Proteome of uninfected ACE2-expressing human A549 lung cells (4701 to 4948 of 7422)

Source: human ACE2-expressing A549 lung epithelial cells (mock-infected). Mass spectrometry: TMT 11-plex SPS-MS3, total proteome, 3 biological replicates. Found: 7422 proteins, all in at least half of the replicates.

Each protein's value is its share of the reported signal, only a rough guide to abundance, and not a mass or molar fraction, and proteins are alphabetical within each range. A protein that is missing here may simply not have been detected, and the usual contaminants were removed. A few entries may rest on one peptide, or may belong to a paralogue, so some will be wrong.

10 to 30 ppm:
A1CF [Q9NQ94]
ACSL5 [Q9ULC5]
AFTPH [Q6ULP2]
AP1S1 [P61966]
APC [P25054]
ARSL [P51690]
ATAD2B [Q9ULI0]
ATF7IP [Q6VMQ6]
ATG2B [Q96BY7]
ATG4B [Q9Y4P1]
ATM [Q13315]
ATP6AP1 [Q15904]
ATP7A [Q04656]
B4GALT4 [O60513]
BBX [Q8WY36]
BCAR3 [O75815]
BLOC1S3 [Q6QNY0]
BRMS1L [Q5PSV4]
C15orf40 [Q8WUR7]
C18orf32 [Q8TCD1]
C19orf47 [Q8N9M1]
C2orf49 [Q9BVC5]
CDA [P32320]
CDCA2 [Q69YH5]
CDCA5 [Q96FF9]
CDIPT [O14735]
CDKN1B [P46527]
CDKN2C [P42773]
CETN3 [O15182]
CFAP36 [Q96G28]
CHAC2 [Q8WUX2]
CHD5 [Q8TDI0]
CIAO2A [Q9H5X1]
CIC [Q96RK0]
CMC2 [Q9NRP2]
CRIPT [Q9P021]
CSNK1E [P49674]
CSNK1G3 [Q9Y6M4]
CTDSPL2 [Q05D32]
CYHR1 [Q6ZMK1]
CYP4F11 [Q9HBI6]
CYSTM1 [Q9H1C7]
DCAKD [Q8WVC6]
DCTN6 [O00399]
DCUN1D5 [Q9BTE7]
DEGS1 [O15121]
DHRS1 [Q96LJ7]
DHX40 [Q8IX18]
DNAJC19 [Q96DA6]
DPAGT1 [Q9H3H5]
DPP8 [Q6V1X1]
DTWD1 [Q8N5C7]
DYNLT3 [P51808]
E2F4 [Q16254]
EIF2AK4 [Q9P2K8]
ENDOD1 [O94919]
ETFDH [Q16134]
FADD [Q13158]
FAM20B [O75063]
FAM76B [Q5HYJ3]
FHIP2B [Q86V87]
FNTB [P49356]
FOXRED1 [Q96CU9]
FYTTD1 [Q96QD9]
GAN [Q9H2C0]
GATB [O75879]
GATC [O43716]
GATM [P50440]
GBP3 [Q9H0R5]
GINM1 [Q9NU53]
GPATCH2 [Q9NW75]
GPR89B [P0CG08]
GPRIN3 [Q6ZVF9]
GPT2 [Q8TD30]
GRB10 [Q13322]
GSDMA [Q96QA5]
GTF2H1 [P32780]
GTPBP1 [O00178]
HDHD3 [Q9BSH5]
HS2ST1 [Q7LGA3]
IBTK [Q9P2D0]
IDNK [Q5T6J7]
IFNGR1 [P15260]
ITM2C [Q9NQX7]
KCTD3 [Q9Y597]
KIAA0319L [Q8IZA0]
KIF16B [Q96L93]
KIRREL1 [Q96J84]
L2HGDH [Q9H9P8]
LCMT1 [Q9UIC8]
LSM14B [Q9BX40]
LSM3 [P62310]
LSM8 [O95777]
LTV1 [Q96GA3]
LUC7L2 [Q9Y383]
MAN1A1 [P33908]
MANBAL [Q9NQG1]
MAP4K3 [Q8IVH8]
MAX [P61244]
MCAT [Q8IVS2]
MED21 [Q13503]
MFN2 [O95140]
MID1IP1 [Q9NPA3]
MITF [O75030]
MLLT1 [Q03111]
MOB2 [Q70IA6]
MORC3 [Q14149]
MORC4 [Q8TE76]
MPDU1 [O75352]
MPHOSPH8 [Q99549]
MRPL18 [Q9H0U6]
MRPL27 [Q9P0M9]
MRPS33 [Q9Y291]
MSI1 [O43347]
MT-ATP6 [P00846]
MTARC1 [Q5VT66]
MTFR1L [Q9H019]
MTM1 [Q13496]
MTMR9 [Q96QG7]
MUL1 [Q969V5]
MVB12A [Q96EY5]
MYADM [Q96S97]
MYH3 [P11055]
MYO10 [Q9HD67]
MYO19 [Q96H55]
NAA16 [Q6N069]
NAA38 [Q9BRA0]
NADSYN1 [Q6IA69]
NAPRT [Q6XQN6]
NAT1 [P18440]
NDUFAF1 [Q9Y375]
NEB [P20929]
NEU1 [Q99519]
NFRKB [Q6P4R8]
NFXL1 [Q6ZNB6]
NOVA1 [P51513]
NRBP1 [Q9UHY1]
NSD2 [O96028]
NT5DC2 [Q9H857]
NTMT1 [Q9BV86]
NUDT8 [Q8WV74]
NUP42 [O15504]
NUSAP1 [Q9BXS6]
OBI1 [Q5W0B1]
OTULIN [Q96BN8]
OXLD1 [Q5BKU9]
P3H4 [Q92791]
PALMD [Q9NP74]
PCTP [Q9UKL6]
PDE6D [O43924]
PDLIM2 [Q96JY6]
PEG3 [Q9GZU2]
PET100 [P0DJ07]
PHAF1 [Q9BSU1]
PHF8 [Q9UPP1]
PHLDB1 [Q86UU1]
PI4K2B [Q8TCG2]
PIGO [Q8TEQ8]
PKD2 [Q13563]
PLEKHA1 [Q9HB21]
PNISR [Q8TF01]
POLR3C [Q9BUI4]
POLRMT [O00411]
PPIP5K2 [O43314]
PPP2CB [P62714]
R3HCC1 [Q9Y3T6]
RABL2B [Q9UNT1]
RALGAPA1 [Q6GYQ0]
RANBP6 [O60518]
RAP2B [P61225]
RAPGEF2 [Q9Y4G8]
RBFOX2 [O43251]
RBM19 [Q9Y4C8]
RDH10 [Q8IZV5]
RERE [Q9P2R6]
RGPD5 [Q99666]
RIN1 [Q13671]
RIPK1 [Q13546]
RNF181 [Q9P0P0]
RNF220 [Q5VTB9]
RPL22L1 [Q6P5R6]
RPL39 [P62891]
RPP38 [P78345]
RRP36 [Q96EU6]
RSRC1 [Q96IZ7]
RUFY2 [Q8WXA3]
SEC14L4 [Q9UDX3]
SEC16B [Q96JE7]
SESTD1 [Q86VW0]
SFSWAP [Q12872]
SIL1 [Q9H173]
SMARCD1 [Q96GM5]
SMIM20 [Q8N5G0]
SNX15 [Q9NRS6]
SPDL1 [Q96EA4]
SPOUT1 [Q5T280]
SRBD1 [Q8N5C6]
STK17A [Q9UEE5]
SYVN1 [Q86TM6]
TAMM41 [Q96BW9]
TANGO6 [Q9C0B7]
TBC1D2B [Q9UPU7]
TCEAL1 [Q15170]
TEAD3 [Q99594]
TENT4A [Q5XG87]
TENT4B [Q8NDF8]
TFCP2 [Q12800]
TIMM10B [Q9Y5J6]
TIMM21 [Q9BVV7]
TIMM29 [Q9BSF4]
TJP3 [O95049]
TM4SF4 [P48230]
TMED5 [Q9Y3A6]
TMEM115 [Q12893]
TMEM181 [Q9P2C4]
TMSB15A [P0CG34]
TMUB1 [Q9BVT8]
TNIP1 [Q15025]
TNPO2 [O14787]
TOM1 [O60784]
TOMM22 [Q9NS69]
TPPP [O94811]
TRAPPC2L [Q9UL33]
TRAPPC6A [O75865]
TRIM23 [P36406]
TRIM24 [O15164]
TTC5 [Q8N0Z6]
TUBGCP3 [Q96CW5]
TUT4 [Q5TAX3]
TVP23B [Q9NYZ1]
UBE2F [Q969M7]
UNC119B [A6NIH7]
UNC80 [Q8N2C7]
USP32 [Q8NFA0]
VMA22 [Q96NT0]
VPS8 [Q8N3P4]
WDR45B [Q5MNZ6]
WRAP53 [Q9BUR4]
XPNPEP3 [Q9NQH7]
XYLB [O75191]
ZFC3H1 [O60293]
ZFYVE21 [Q9BQ24]
ZNF24 [P17028]
ZNF280C [Q8ND82]
ZNF428 [Q96B54]
ZNF579 [Q8NAF0]
ZNG1A [Q9BRT8]
ZNRF2 [Q8NHG8]